Title: Chmp7 (Charged multivesicular body protein 7) in Mus musculus

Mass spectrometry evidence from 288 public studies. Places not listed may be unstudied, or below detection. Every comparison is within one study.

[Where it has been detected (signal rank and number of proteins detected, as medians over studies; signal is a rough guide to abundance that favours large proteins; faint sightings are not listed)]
- midbrain | #1000 of 5100 (1 study)
- Hoxb8-derived neutrophils | #960 of 3900 (1 study)
- frontal cortex | #1300 of 5400 (2 studies, 580 to 2100)
- primary neurons | #2000 of 9200 (1 study)
- MIN6 cells | #2000 of 8300 (1 study)
- full-grown oocytes | #1500 of 4200 (1 study)
- mini-oocytes | #1800 of 6000 (1 study)
- inhibitory forebrain neurons | #1400 of 3800 (1 study)
- nucleus accumbens | #1700 of 5400 (1 study)
- quadriceps muscle | #1400 of 3100 (1 study)
- Th2 cells | #2100 of 7200 (1 study)
- embryonic cerebral cortex | #2100 of 6200 (2 studies, 2000 to 2200)
- embryo head | #2400 of 7400 (1 study)
- oocytes | #1700 of 3900 (3 studies, 1700 to 2500)
- thalamus | #2700 of 8800 (1 study)
- cortex | #2100 of 5400 (2 studies, 1900 to 2400)
- spermatogonia | #2300 of 5900 (2 studies, 1900 to 2700)
- B16-F10 cells | #2500 of 7400 (1 study)
- cortical neurons (Mus musculus with West Nile virus) | #2100 of 4800 (1 study)
- cortical neurons | #2300 of 5800 (6 studies, 540 to 3600)
- Th17 cells | #2400 of 6000 (1 study)
- neuroblastoma tumor | #2800 of 8200 (2 studies, 2400 to 3300)
- Hepa 1-6 cells | #2500 of 6100 (2 studies, 2300 to 2600)
- hypothalamus | #2500 of 6200 (6 studies, 1500 to 3200)
- corpus callosum | #2300 of 5100 (2 studies, 2100 to 2500)
- NSC-34 cells | #2600 of 6300 (1 study)
- brain | #2500 of 5800 (30 studies, middle half 2300 to 3000)
- hepatocytes | #2500 of 5800 (2 studies, 1900 to 3200)
- olfactory bulb | #2400 of 5200 (2 studies, 2300 to 2500)
- ML-1 cells | #2800 of 7000 (1 study)
- hippocampal neurons | #2900 of 7300 (2 studies, 2600 to 3300)
- spermatocytes | #2900 of 7000 (1 study)
- N9 microglia | #2800 of 6300 (1 study)
- epididymal white adipose tissue | #2400 of 4800 (3 studies, 2300 to 2900)
- MII oocytes | #2500 of 5200 (2 studies, 2300 to 2700)
- lung fibroblasts | #2900 of 7100 (1 study)
- skeletal muscle | #2200 of 3800 (3 studies, 1700 to 5100)
- cortical astrocytes | #2800 of 6500 (1 study)
- cerebral cortex | #2800 of 6500 (10 studies, middle half 2700 to 3200)
- C2C12 cells | #2800 of 6100 (2 studies, 2200 to 3300)
- cerebellum | #2900 of 6700 (4 studies, 2400 to 3700)
- bone marrow-derived macrophages | #2900 of 6300 (5 studies, 2400 to 3900)
- dentate gyrus | #2500 of 4700 (1 study)
- neocortex | #2600 of 5100 (1 study)
- glomeruli | #3600 of 9700 (1 study)
- B cells | #3200 of 7500 (1 study)
- femur | #2900 of 6200 (1 study)
- prefrontal cortex | #2800 of 5600 (4 studies, 2100 to 3300)
- blood progenitor cells | #3400 of 8300 (1 study)
- heart left ventricle | #2700 of 5100 (2 studies, 2200 to 3100)
- RAW264.7 cells | #2800 of 5500 (2 studies, 1900 to 3600)
- BV-2 cells | #3200 of 7100 (2 studies, 2500 to 3900)
- forearm bone | #3000 of 6400 (1 study)
- adipose tissue | #3100 of 6500 (1 study)
- ovary | #3400 of 7900 (1 study)
- diaphragm | #3000 of 6100 (1 study)
- testis | #3100 of 6600 (6 studies, 2400 to 4400)
- striatum | #2900 of 5700 (7 studies, 1000 to 3400)
- hippocampus | #2800 of 5200 (25 studies, middle half 2100 to 3000)
- pancreatic islets | #3300 of 7200 (4 studies, 3000 to 4200)
- cardiac outflow tract | #3100 of 6200 (1 study)
- pancreatic cancer organoids | #2900 of 5100 (1 study)
- embryonic stem cells | #3100 of 5700 (16 studies, middle half 2700 to 3800)
- pelvis | #3200 of 6100 (1 study)
- glomerulus | #3300 of 6300 (1 study)
- MH22a cells | #3300 of 6300 (1 study)
- B16 cells | #3100 of 5600 (1 study)
- late 1-cell embryo | #3000 of 5200 (2 studies, 2900 to 3100)
- immortalized bone marrow-derived macrophages | #3100 of 5700 (2 studies, 2600 to 3700)
- small intestine | #3000 of 5200 (1 study)
- activated B cells | #3700 of 7800 (2 studies, 3500 to 3900)
- pluripotent stem cells | #3500 of 7000 (1 study)
- embryonic fibroblasts | #3500 of 6800 (9 studies, middle half 3200 to 4200)
- bEnd.3 cells | #3200 of 5600 (1 study)
- hematopoietic progenitor cells | #3500 of 6600 (1 study)
- gonadal white adipocytes | #3800 of 7600 (1 study)
- brown adipose tissue | #3400 of 6000 (4 studies, 1500 to 4000)
- heart | #3000 of 4800 (7 studies, 1800 to 4300)
- bone marrow | #3800 of 7600 (2 studies, 3600 to 4000)
- late 2-cell embryo | #3200 of 5200 (2 studies, 3100 to 3200)
- tenocytes | #3400 of 6200 (1 study)
- activated CD4+ T cells | #3000 of 4800 (1 study)
- round spermatids | #3400 of 6100 (2 studies, 3400 to 3500)
- sciatic nerve | #3600 of 6700 (4 studies, 3100 to 3800)
- pancreatic epithelial cells | #3300 of 5400 (1 study)
- MutuDC cells | #3600 of 6400 (1 study)
- macrophages | #3300 of 5500 (2 studies, 2900 to 3700)
- lung | #4000 of 7900 (5 studies, 3100 to 5600)
- cortical cultures | #2900 of 4200 (1 study)
- liver | #3500 of 6200 (27 studies, middle half 2900 to 4200)
- kidney tubules | #3700 of 6600 (1 study)
- CD4+ T cells | #3900 of 7100 (3 studies, 3600 to 4900)
- pancreas | #4100 of 7900 (1 study)
- retina | #4000 of 7300 (3 studies, 3700 to 4000)
- podocytes | #4000 of 7400 (1 study)
- fibroblasts | #4200 of 7900 (1 study)
- visceral adipose tissue | #4400 of 8700 (1 study)
- anterior presomitic mesoderm | #4100 of 7500 (1 study)
- LLC cells | #3500 of 5500 (1 study)
- soleus muscle | #3300 of 4800 (1 study)
- kidney | #3700 of 6000 (5 studies, 2800 to 4700)
- dorsal root ganglion | #4600 of 8800 (2 studies, 4000 to 5100)
- posterior presomitic mesoderm | #4200 of 7400 (1 study)
- subcutaneous adipose tissue | #4600 of 8700 (1 study)
- mast cells | #4000 of 6600 (1 study)
- CD8+ T cells | #4200 of 6900 (6 studies, 3800 to 4300)
- lung tumor | #3700 of 5500 (1 study)
- E0771 cells | #3900 of 6000 (1 study)
- gonadal adipose tissue | #4100 of 6400 (1 study)
- gastruloids | #3800 of 5500 (1 study)
- astrocytes | #4100 of 6200 (1 study)
- cultured microglia | #4300 of 7000 (1 study)
- BMA3.1A7 cells | #3900 of 5500 (1 study)
- forebrain | #4500 of 7600 (1 study)
- Neuro-2a cells | #4500 of 7200 (2 studies, 3700 to 5200)
- cytotoxic T cells | #4300 of 6700 (4 studies, 3200 to 4600)
- somites | #4600 of 7500 (1 study)
- lymph node T cells | #4400 of 7000 (1 study)
- NIH-3T3 cells | #4400 of 6800 (2 studies, 4200 to 4600)
- thymus | #4800 of 8000 (1 study)
- ileum | #4200 of 6100 (1 study)
- subcutaneous white adipose tissue | #4200 of 6100 (1 study)
- pancreatic cancer cells | #4600 of 7100 (1 study)
- large intestine | #4600 of 7300 (1 study)
- peritoneal macrophages | #4500 of 6800 (1 study)
- T cells | #4700 of 7400 (1 study)
- stomach | #4900 of 7700 (2 studies, 4800 to 5000)
- colon epithelial cells | #5000 of 7700 (1 study)
- microglia | #4800 of 7000 (3 studies, 2800 to 5500)
- intestine | #5100 of 7800 (2 studies, 4900 to 5300)
- spleen | #5400 of 8600 (3 studies, 2400 to 6300)
- spinal cord macrophages | #5300 of 8400 (1 study)
- kidney glomerulus | #5500 of 8800 (1 study)
- hepatoma cells | #5700 of 8600 (1 study)
- IMG microglial cells | #5700 of 8100 (1 study)

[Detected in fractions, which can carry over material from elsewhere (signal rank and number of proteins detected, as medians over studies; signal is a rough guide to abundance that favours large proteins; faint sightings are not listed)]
- hippocampus, cytosol | #1900 of 7800 (1 study)
- cerebral cortex, cytosol | #2200 of 8200 (1 study)

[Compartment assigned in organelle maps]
- cytoplasm | liver

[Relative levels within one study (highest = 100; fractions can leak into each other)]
- brain 100, liver 53, kidney 52
- brain 100, small intestine 64, liver 53, bone marrow 45, down to spleen 34
- dorsal spinal cord 100, sciatic nerve 63, dorsal root ganglion 57, paw skin 35
- fractions of 4T1 cells: small extracellular vesicles 100, large extracellular vesicles 82, 2800 g pellet 70, blebbisomes 63

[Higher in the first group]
- primary B cells from mouse lymph nodes, activated in culture; LPS + IL-4 stimulation vs naive: 1.9x (n=3)
- primary B cells from mouse lymph nodes; activated vs naive: 2.4x (n=3)
- CD19+ B cells sorted from lymph nodes of adult C57BL/6 mice; LPS and IL-4 (24 h) vs naive: 2x (n=3)
- B cells purified from lymph nodes of adult C57BL/6 mice; anti-CD40 + IL-4 (40 h) vs naive: 1.7x (n=3)
- B cells purified from lymph nodes of adult C57BL/6 mice; anti-IgM + anti-CD40 (40 h) vs naive: 1.9x (n=3)
- B cells purified from lymph nodes of adult C57BL/6 mice; anti-IgM + anti-CD40 + IL-4 (40 h) vs naive: 1.9x (n=3)
- B cells purified from lymph nodes of adult C57BL/6 mice; anti-IgM + IL-4 (40 h) vs naive: 2.2x (n=3)
- CD8+ T cells from wild-type mice; CD3/CD28 stimulation for 48 h vs not stimulated, Foxk1 knockout: 1.5x (n=4)
- mouse E14Tg2a embryonic stem cells; 2iL to serum/LIF for 1 day vs 2iL: 1.7x (n=3)
- cytoplasmic fraction of livers from 3-month-old C57BL/6 mice; hepatocyte-specific Atg7 knockout vs control: 2.7x
- cytoplasmic fraction of livers from 3-month-old C57BL/6 mice; hepatocyte Atg7 knockout with p62 S351A vs control: 1.7x
- neocortex lysate of CD-1 mice; E15.5 vs E14: 1.7x (n=3)
- sorted blood reticulocytes of mice; Ube2h conditional knockout (Vav1-Cre) vs wild type: 1.4x (n=3)
- sorted blood reticulocytes of mice; Maea conditional knockout (Vav1-Cre) vs wild type: 1.4x (n=2)

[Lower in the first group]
- membrane fraction of bone marrow cells from INR leukemic mice cultured ex vivo; methyl beta-cyclodextrin (6 h) vs vehicle: 1.6x (n=3)
- EpCAM+ colonic epithelial cells sorted from distal colon of C57BL/6 mice; wild-type C. rodentium-attached cells (6 dpi) vs uninfected: 1.3x (n=3)
- EpCAM+ colonic epithelial cells sorted from distal colon of C57BL/6 mice; CRM12 C. rodentium-attached cells (6 dpi) vs uninfected: 1.4x (n=3)
- mouse embryonic fibroblasts and early iPSC colonies during reprogramming with Yamanaka factors; CYLD-deficient vs wild-type, day 3 of reprogramming: 1.9x (n=3)
- mouse E14Tg2a embryonic stem cells; CHIR99021 only (PD0325901 withdrawn) for 1 day vs 2iL: 1.5x (n=3)
- cytoplasmic fraction of livers from 3-month-old C57BL/6 mice; p62 T352A knock-in vs p62 wild type, both with hepatocyte Atg7 knockout: 1.8x
- sorted male germ cells from mouse testis; zygotene vs leptotene spermatocytes: 2.1x (n=3)

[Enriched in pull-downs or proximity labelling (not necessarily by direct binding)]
- streptavidin pull-downs of V5-FZD4-BioID from mouse bEnd.3 brain endothelial cells vs streptavidin pull-downs of GFP-BioID from mouse bEnd.3 brain endothelial cells; FZD4-BioID pull-down vs GFP-BioID pull-down: 2.5x (n=2)
- streptavidin pull-downs from striatum of adult mice with APEX2 expressed in dopaminergic neurons; APEX2 labeling vs APEX2-negative control: quantified only in Str APEX2 (n=4)
- streptavidin pull-downs from ventral midbrain of adult mice with APEX2 expressed in dopaminergic neurons; APEX2 labeling vs APEX2-negative control: quantified only in VM APEX2 (n=4)

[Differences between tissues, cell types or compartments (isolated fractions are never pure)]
- Mus musculus; dorsal spinal cord vs dorsal root ganglia: 1.8x higher (n=6)
- Mus musculus; kidney vs brain: 2x lower (n=2)
- Mus musculus; liver vs brain: 1.9x lower (n=2)

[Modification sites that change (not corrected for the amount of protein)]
- S432 phosphorylation (Q8R1T1): ULK1/ULK2 double knockout mouse embryonic fibroblasts; human ULK1 re-expression vs vector control, both starved in HBSS: 9.9x higher (n=5)
- S442 phosphorylation (Q8R1T1): mouse embryonic stem cells grown in SILAC medium; etoposide (0.5 µM, 4 h) vs untreated: 1.7x lower (n=2)